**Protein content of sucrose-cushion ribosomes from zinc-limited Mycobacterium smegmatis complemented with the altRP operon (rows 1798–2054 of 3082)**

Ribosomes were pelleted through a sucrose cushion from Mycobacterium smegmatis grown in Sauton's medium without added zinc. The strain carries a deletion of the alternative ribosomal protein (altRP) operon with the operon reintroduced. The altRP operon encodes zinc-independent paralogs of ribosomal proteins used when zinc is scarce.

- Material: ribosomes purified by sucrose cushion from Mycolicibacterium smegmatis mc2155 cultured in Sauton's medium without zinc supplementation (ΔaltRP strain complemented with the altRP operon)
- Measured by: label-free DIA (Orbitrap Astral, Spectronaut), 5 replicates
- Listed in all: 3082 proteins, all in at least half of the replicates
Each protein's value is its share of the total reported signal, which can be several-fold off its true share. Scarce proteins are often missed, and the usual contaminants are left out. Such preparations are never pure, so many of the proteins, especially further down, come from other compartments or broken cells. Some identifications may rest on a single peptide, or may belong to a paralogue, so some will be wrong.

- MSMEG_3289, Gp61 protein; 27 ppm, detected in 4 of 5
- MSMEG_2360, 4-coumarate:CoA ligase; 27 ppm
- MSMEG_4577, DegV family protein; 27 ppm
- MSMEG_4473, Integral membrane protein; 27 ppm, detected in 3 of 5
- MSMEG_5209, Hydrolase, alpha/beta fold family protein; 27 ppm
- MSMEG_2038, Monooxygenase, flavin-binding family protein; 27 ppm
- acsA, Acetyl-coenzyme A synthetase; 27 ppm
- MSMEG_1722, Uncharacterized protein; 27 ppm
- MSMEG_1547, Glycerol dehydratase large subunit; 27 ppm
- MSMEG_5842, Transmembrane protein; 27 ppm
- MSMEG_0240, Transcriptional regulator; 27 ppm, detected in 4 of 5
- MSMEG_3856, Transcriptional regulator, CadC; 27 ppm
- MSMEG_2017, Transcriptional regulator, MerR family protein; 27 ppm, detected in 4 of 5
- MSMEG_0194, Serine esterase, cutinase family protein; 27 ppm
- MSMEG_2770, Probable conserved integral membrane alanine and leucine rich protein; 27 ppm, detected in 4 of 5
- MSMEG_1097, Glycosyl transferase, group 2 family protein; 27 ppm, detected in 4 of 5
- MSMEG_4502, Ribosomal RNA small subunit methyltransferase E; 27 ppm
- MSMEG_2999, Conserved protein; 27 ppm, detected in 4 of 5
- cobB, NAD-dependent protein deacetylase; 27 ppm
- MSMEG_3840, LysR-family protein transcriptional regulator; 27 ppm
- rnpA, Ribonuclease P protein component; 27 ppm
- sigH, ECF RNA polymerase sigma factor SigH; 27 ppm
- MSMEG_4970, Adhesin domain-containing protein; 27 ppm
- nucS, Endonuclease NucS; 27 ppm, detected in 4 of 5
- MSMEG_3344, PE-PGRS family protein; 27 ppm
- MSMEG_5643, Cullin, a subunit of E3 ubiquitin ligase; 27 ppm, detected in 4 of 5
- MSMEG_2471, Pyruvate dehydrogenase E1 component; 27 ppm
- MSMEG_2014, Molybdenum import ATP-binding protein ModC; 27 ppm
- ureC, Urease subunit alpha; 27 ppm
- MSMEG_0597, DNA ligase D polymerase domain-containing protein; 27 ppm, detected in 4 of 5
- MSMEG_1391, Transcriptional regulator, LysR family protein; 27 ppm
- octT, Diglucosylglycerate octanoyltransferase; 27 ppm, detected in 4 of 5
- arcA, Arginine deiminase; 27 ppm
- MSMEG_2600, Regulatory protein; 27 ppm
- MSMEG_1675, Pyrimidine-nucleoside phosphorylase; 26 ppm, detected in 4 of 5
- MSMEG_6673, amidase; 26 ppm
- MSMEG_6138, Aminopeptidase N; 26 ppm
- MSMEG_5054, ABC transporter, quaternary amine uptake transporter (QAT) family protein, substrate-binding protein; 26 ppm
- MSMEG_1043, GntR-family protein transcriptional regulator; 26 ppm
- MSMEG_3233, Cytochrome D ubiquinol oxidase subunit 1; 26 ppm, detected in 4 of 5
- MSMEG_3424, S-adenosyl-L-methionine-dependent methyltransferase; 26 ppm
- MSMEG_1893, UbiE/COQ5 methyltransferase; 26 ppm, detected in 4 of 5
- MSMEG_1331, Enoyl-CoA hydratase; 26 ppm, detected in 3 of 5
- alc, Probable allantoicase; 26 ppm
- MSMEG_6424, Probable conserved transmembrane protein; 26 ppm, detected in 3 of 5
- MSMEG_5468, Transmembrane protein; 26 ppm, detected in 4 of 5
- MSMEG_6577, Methylmalonyl-CoA carboxyltransferase 12S subunit; 26 ppm
- MSMEG_5250, CalR9 protein; 26 ppm
- pdxH, Pyridoxine/pyridoxamine 5'-phosphate oxidase; 26 ppm
- MSMEG_4347, SAM dependent carboxyl methyltransferase; 26 ppm
- MSMEG_1292, FAD binding domain in molybdopterin dehydrogenase protein; 26 ppm, detected in 4 of 5
- coaD, Phosphopantetheine adenylyltransferase; 26 ppm
- MSMEG_5244, Two component transcriptional regulatory protein devr; 26 ppm
- MSMEG_3651, Membrane associated protein; 26 ppm
- hisD, Histidinol dehydrogenase; 26 ppm
- MSMEG_0140, Probable conserved mce associated membrane protein; 26 ppm, detected in 4 of 5
- MSMEG_5198, Carnitinyl-CoA dehydratase; 26 ppm
- MSMEG_0315, Probable conserved transmembrane protein; 26 ppm
- MSMEG_3225, Ferredoxin-dependent glutamate synthase 1; 26 ppm
- MSMEG_4969, Two-component system response regulator; 26 ppm
- mca, Mycothiol S-conjugate amidase; 26 ppm
- MSMEG_2946, Transmembrane protein; 26 ppm
- MSMEG_3505, amidase; 26 ppm
- MSMEG_4125, Oxidoreductase, short chain dehydrogenase/reductase family protein; 26 ppm, detected in 4 of 5
- MSMEG_0249, Integral membrane protein; 26 ppm
- MSMEG_5637, Penicillin-binding protein 4; 26 ppm
- MSMEG_4032, Zinc-binding alcohol dehydrogenase; 26 ppm, detected in 3 of 5
- MSMEG_3478, Aminopyrimidine aminohydrolase; 26 ppm
- MSMEG_3319, Repressor protein; 26 ppm
- cobG, Precorrin-3B synthase; 26 ppm
- MSMEG_3945, Universal stress protein family protein; 26 ppm
- dnaE2, Error-prone DNA polymerase; 25 ppm
- MSMEG_5577, Fructokinase; 25 ppm
- MSMEG_3592, Secreted protein; 25 ppm
- MSMEG_3838, Integral membrane protein; 25 ppm
- aldR, HTH-type transcriptional regulator AldR; 25 ppm, detected in 4 of 5
- MSMEG_4684, Ribose-5-phosphate isomerase B; 25 ppm, detected in 3 of 5
- rpsZ, Small ribosomal subunit protein uS14B; 25 ppm, detected in 4 of 5
- MSMEG_5726, DUF6986 domain-containing protein; 25 ppm
- MSMEG_1154, Formyl-coenzyme A transferase; 25 ppm
- MSMEG_0304, Acyl-CoA synthase; 25 ppm
- mutA, Methylmalonyl-CoA mutase small subunit; 25 ppm
- MSMEG_4385, ABC transporter oligopeptide binding protein; 25 ppm
- MSMEG_2606, ArsR-family protein transcriptional regulator; 25 ppm
- MSMEG_4063, Amidohydrolase family protein; 25 ppm, detected in 3 of 5
- bioB, Biotin synthase; 25 ppm
- MSMEG_6605, Transcriptional regulatory protein; 25 ppm, detected in 4 of 5
- ssuD, Nitrilotriacetate monooxygenase component A; 25 ppm, detected in 4 of 5
- MSMEG_1369, LacI-family protein transcriptional regulator; 25 ppm, detected in 4 of 5
- MSMEG_5943, Peroxisomal multifunctional enzyme type 2; 25 ppm
- MSMEG_2898, Transcriptional regulator, TetR family protein; 25 ppm
- MSMEG_0687, YibE/F family protein; 25 ppm
- MSMEG_1945, Ion channel membrane protein; 25 ppm
- MSMEG_1380, Transcriptional regulator; 25 ppm
- MSMEG_0042, TetR-family protein transcriptional regulator; 25 ppm, detected in 4 of 5
- MSMEG_5259, DUF255 domain-containing protein; 25 ppm, detected in 4 of 5
- MSMEG_3780, Adenylate and Guanylate cyclase catalytic domain protein; 25 ppm
- MSMEG_3803, Lipoprotein LpqH; 25 ppm, detected in 3 of 5
- MSMEG_1169, Integral membrane transport protein; 25 ppm
- MSMEG_0663, TetR-family protein transcriptional regulator; 25 ppm
- MSMEG_5207, Mce associated membrane protein; 25 ppm, detected in 4 of 5
- MSMEG_6005, RNA polymerase subunit sigma-70; 25 ppm, detected in 4 of 5
- MSMEG_5057, Suppressor of fused-like domain-containing protein; 25 ppm
- MSMEG_6754, MaoC like domain protein; 25 ppm
- MSMEG_2394, Cystathionine gamma-synthase; 25 ppm
- MSMEG_5073, Putative O-methyltransferase MSMEG_5073/MSMEI_4947; 25 ppm
- MSMEG_6914, Mannosylglycerate hydrolase MGH1-like glycoside hydrolase domain-containing protein; 25 ppm, detected in 4 of 5
- MSMEG_1272, Ribosylglycohydrolase; 25 ppm
- dapF, Diaminopimelate epimerase; 25 ppm, detected in 4 of 5
- MSMEG_1493, Sensor histidine kinase; 25 ppm
- MSMEG_5270, Cystathionine beta-synthase; 25 ppm, detected in 4 of 5
- MSMEG_6740, 1-aminocyclopropane-1-carboxylate deaminase; 25 ppm
- MSMEG_2207, Probable acetyl-CoA acetyltransferase; 25 ppm
- thiG, Thiazole synthase; 25 ppm
- murE, UDP-N-acetylmuramoyl-L-alanyl-D-glutamate--2,6-diaminopimelate ligase; 24 ppm
- MSMEG_6730, Oxidoreductase YdbC; 24 ppm, detected in 4 of 5
- MSMEG_3394, Cupin domain protein; 24 ppm, detected in 4 of 5
- MSMEG_0682, Mycothiol-dependent maleylpyruvate isomerase metal-binding domain-containing protein; 24 ppm
- MSMEG_6063, Fe uptake system integral membrane protein; 24 ppm, detected in 4 of 5
- MSMEG_5885, Short chain dehydrogenase; 24 ppm
- MSMEG_4190, 3'(2'),5-bisphosphonucleoside 3'(2')-phosphohydrolase; 24 ppm
- MSMEG_1885, 2Fe-2S iron-sulfur cluster binding domain protein; 24 ppm, detected in 4 of 5
- rsmI, Ribosomal RNA small subunit methyltransferase I; 24 ppm
- MSMEG_1317, Transcriptional regulator; 24 ppm, detected in 4 of 5
- MSMEG_3538, Cyclopropane-fatty-acyl-phospholipid synthase 1; 24 ppm
- MSMEG_6903, Transcriptional regulator, PadR family protein; 24 ppm, detected in 4 of 5
- MSMEG_0179, Transcriptional regulator, GntR family protein; 24 ppm
- MSMEG_1967, TetR-family protein transcriptional regulator; 24 ppm
- MSMEG_3635, Iron(III)-transport system permease protein SfuB; 24 ppm, detected in 4 of 5
- MSMEG_3488, Transcriptional regulator, AraC family protein; 24 ppm
- MSMEG_6524, ABC Polyamine/Opine/Phosphonate transporter, periplasmic ligand binding protein; 24 ppm
- MSMEG_4340, NAD/mycothiol-dependent formaldehyde dehydrogenase; 24 ppm, detected in 4 of 5
- MSMEG_0699, Conserved hypothetical proline rich protein; 24 ppm, detected in 4 of 5
- lon, Lon protease; 24 ppm
- MSMEG_2195, Transcriptional regulator, TetR family protein; 24 ppm
- selB, Selenocysteine-specific translation elongation factor; 24 ppm
- MSMEG_1253, Uncharacterized protein; 24 ppm
- MSMEG_0093, Putative S-adenosyl-L-methionine-dependent methyltransferase MSMEG_0093; 24 ppm
- MSMEG_5258, Steroid delta-isomerase; 24 ppm
- MSMEG_1246, DNA phosphorothioation-associated methyltransferase; 24 ppm
- MSMEG_0231, Thiamine-binding protein domain-containing protein; 24 ppm
- MSMEG_2402, Dihydroxyacetone kinase; 24 ppm
- pckG, Phosphoenolpyruvate carboxykinase [GTP]; 24 ppm, detected in 4 of 5
- MSMEG_6414, Septum formation-related domain-containing protein; 24 ppm
- MSMEG_0096, Peroxisomal hydratase-dehydrogenase-epimerase; 24 ppm
- MSMEG_0737, Dehydrogenase; 24 ppm, detected in 3 of 5
- MSMEG_1351, Cyclopropane-fatty-acyl-phospholipid synthase 1; 24 ppm
- pruA, L-glutamate gamma-semialdehyde dehydrogenase; 23 ppm, detected in 4 of 5
- MSMEG_1594, Enoyl-CoA hydratase domain-containing protein 3, mitochondrial; 23 ppm, detected in 3 of 5
- MSMEG_4586, ABC nitrate/sulfonate/bicarbonate family protein transporter, periplasmic ligand binding protein; 23 ppm
- mtrA, DNA-binding response regulator MtrA; 23 ppm
- MSMEG_1010, Transcriptional regulator, TetR family protein; 23 ppm
- grpE, Protein GrpE; 23 ppm
- MSMEG_4271, DUF8174 domain-containing protein; 23 ppm
- kshA, 3-ketosteroid-9-alpha-monooxygenase, oxygenase component; 23 ppm, detected in 4 of 5
- MSMEG_5642, Acetyl-coenzyme a carboxylase carboxyl transferase; 23 ppm
- MSMEG_2121, Multiphosphoryl transfer protein (MTP); 23 ppm
- MSMEG_0143, Probable conserved mce associated membrane protein; 23 ppm, detected in 4 of 5
- MSMEG_1315, Transporter, small conductance mechanosensitive ion channel (MscS) family protein; 23 ppm
- ruvC, Crossover junction endodeoxyribonuclease RuvC; 23 ppm, detected in 4 of 5
- MSMEG_2106, Transcriptional regulator; 23 ppm
- MSMEG_2990, Fe-S protein, radical SAM family protein; 23 ppm, detected in 4 of 5
- hemC, Porphobilinogen deaminase; 23 ppm
- MSMEG_1383, Endonuclease IV; 23 ppm
- MSMEG_3422, D-isomer specific 2-hydroxyacid dehydrogenase, NAD-binding; 23 ppm
- cysS, Cysteine--tRNA ligase; 23 ppm
- MSMEG_6196, Gaba permease; 23 ppm
- MSMEG_5773, Fatty acid desaturase; 23 ppm
- MSMEG_5041, Probable acyltransferase; 23 ppm, detected in 4 of 5
- MSMEG_2632, SAM-dependent methyltransferase; 23 ppm, detected in 4 of 5
- saeA, Putative ESX-1 scaffolding and assembly protein SaeA; 23 ppm
- MSMEG_1434, SnoaL-like domain-containing protein; 23 ppm
- MSMEG_5708, DUF2510 domain-containing protein; 23 ppm, detected in 4 of 5
- MSMEG_4256, NLP/P60 family protein; 23 ppm
- MSMEG_6317, Lipolytic enzyme, G-D-S-L; 23 ppm, detected in 3 of 5
- MSMEG_0100, Phosphotyrosine protein phosphatase ptpb; 23 ppm
- MSMEG_3594, Anthranilate dioxygenase reductase; 23 ppm
- MSMEG_1217, ABC-type transport system ATP-binding protein I; 23 ppm
- MSMEG_2680, Amino acid transporter; 23 ppm
- MSMEG_4906, ThiS family protein; 23 ppm
- MSMEG_6498, PASTA domain-containing protein; 23 ppm, detected in 4 of 5
- putP, Sodium/proline symporter; 23 ppm
- MSMEG_3430, SAM-dependent methyltransferase; 23 ppm
- MSMEG_3802, Tetratricopeptide repeat family protein; 23 ppm
- MSMEG_0508, Glycerol-phosphate porter; 23 ppm
- MSMEG_2929, Acyl-coenzyme A thioesterase THEM4; 23 ppm
- MSMEG_4043, Amidohydrolase 2; 23 ppm
- MSMEG_0078, ESX-1 secretion-associated protein EspA/EspE-like domain-containing protein; 23 ppm
- MSMEG_2913, Hydrolase; 22 ppm, detected in 4 of 5
- MSMEG_0628, Amidohydrolase family protein; 22 ppm, detected in 3 of 5
- hisH, Imidazole glycerol phosphate synthase subunit HisH; 22 ppm, detected in 4 of 5
- MSMEG_1708, Ribose operon repressor, putative; 22 ppm, detected in 4 of 5
- MSMEG_0757, Uncharacterized protein; 22 ppm, detected in 4 of 5
- MSMEG_6878, Inner-membrane translocator; 22 ppm, detected in 4 of 5
- MSMEG_1877, Phosphoribosyltransferase; 22 ppm
- MSMEG_5666, DUF2630 domain-containing protein; 22 ppm
- MSMEG_6142, UDP-glucose 4-epimerase; 22 ppm
- MSMEG_4172, D-ribose-binding periplasmic protein RbsB; 22 ppm
- MSMEG_1762, aldehyde dehydrogenase (NAD(+)); 22 ppm
- MSMEG_0948, UPF0336 protein MSMEG_0948; 22 ppm
- MSMEG_5725, PLP-dependent aminotransferases; 22 ppm
- MSMEG_5704, Uncharacterized protein; 22 ppm, detected in 3 of 5
- impA, Inositol-1-monophosphatase ImpA; 22 ppm, detected in 3 of 5
- trpE, Anthranilate synthase component 1; 22 ppm
- MSMEG_1578, Peptidase M22, glycoprotease; 22 ppm
- MSMEG_5592, Luciferase-like domain-containing protein; 22 ppm
- MSMEG_1506, Transcriptional regulator, TetR family protein; 22 ppm
- MSMEG_0962, TetR-family protein transcriptional regulator; 22 ppm
- MSMEG_1570, Carboxylesterase; 22 ppm
- MSMEG_2542, Integral membrane protein DUF6; 22 ppm, detected in 4 of 5
- mps2, Linear gramicidin synthetase subunit D; 22 ppm
- MSMEG_2772, Amino acid permease; 22 ppm
- scpA, Segregation and condensation protein A; 22 ppm
- MSMEG_3652, CDP-diacylglycerol-glycerol-3-phosphate; 22 ppm
- thiC, Phosphomethylpyrimidine synthase; 22 ppm
- MSMEG_3905, YlxP-like protein; 22 ppm, detected in 4 of 5
- MSMEG_1196, SNF2 domain protein; 21 ppm
- MSMEG_3290, Regulatory protein; 21 ppm
- mscL, Large-conductance mechanosensitive channel; 21 ppm
- MSMEG_4762, ABC transporter binding protein; 21 ppm
- MSMEG_6209, Uncharacterized protein; 21 ppm
- rbpA, RNA polymerase-binding protein RbpA; 21 ppm
- MSMEG_6807, Transcriptional regulator, TetR family protein; 21 ppm
- nadC, nicotinate-nucleotide diphosphorylase (carboxylating); 21 ppm, detected in 4 of 5
- MSMEG_6432, DUF955 domain-containing protein; 21 ppm, detected in 4 of 5
- MSMEG_0986, RemM protein; 21 ppm, detected in 4 of 5
- saeC, Putative ESX-1 scaffolding and assembly protein SaeC; 21 ppm, detected in 4 of 5
- MSMEG_0142, Mammalian cell entry protein; 21 ppm, detected in 4 of 5
- MSMEG_6862, Transcription regulator; 21 ppm
- MSMEG_0817, LysR-family protein transcriptional regulator; 21 ppm
- cds1, L-cysteine desulfhydrase Cds1; 21 ppm
- rmlA, Glucose-1-phosphate thymidylyltransferase; 21 ppm, detected in 4 of 5
- MSMEG_2669, Hydrolase; 21 ppm, detected in 3 of 5
- MSMEG_0270, Aminoglycoside phosphotransferase; 21 ppm
- MSMEG_4332, Glycerol-3-phosphate dehydrogenase; 21 ppm
- MSMEG_3950, Universal stress protein MSMEG_3950/MSMEI_3859; 21 ppm
- MSMEG_0454, GntR-family protein transcriptional regulator; 21 ppm, detected in 4 of 5
- MSMEG_0898, Tagatose-1,6-bisphosphate aldolase GatY; 21 ppm
- MSMEG_6421, Transcriptional regulator; 21 ppm
- MSMEG_6300, Transcriptional regulator, GntR family protein; 21 ppm
- MSMEG_3016, Transglutaminase-like domain-containing protein; 21 ppm
- MSMEG_6328, tRNA adenosine deaminase; 21 ppm
- MSMEG_2370, DoxX subfamily protein, putative; 21 ppm, detected in 4 of 5
- deoC, Deoxyribose-phosphate aldolase; 21 ppm, detected in 4 of 5
- menD, 2-succinyl-5-enolpyruvyl-6-hydroxy-3-cyclohexene-1-carboxylate synthase; 21 ppm
- MSMEG_0131, AMP-binding enzyme, putative; 21 ppm, detected in 4 of 5
- MSMEG_0887, Chorismate synthase; 21 ppm
- MSMEG_4195, Uncharacterized protein; 21 ppm
- MSMEG_1618, Uncharacterized protein; 21 ppm, detected in 4 of 5
- MSMEG_3226, Glutamate synthase, NADH/nadph, small subunit; 21 ppm
- MSMEG_4265, MmpS3 protein; 21 ppm
- MSMEG_3451, Short-chain dehydrogenase/reductase; 21 ppm
- MSMEG_6458, Glutamate synthase, small subunit; 21 ppm, detected in 4 of 5
- MSMEG_1068, Regulatory protein; 21 ppm
- MSMEG_2647, Metallophosphoesterase; 21 ppm
- MSMEG_5064, Malyl-CoA lyase; 21 ppm
- MSMEG_2954, LacI-family protein transcriptional regulator; 21 ppm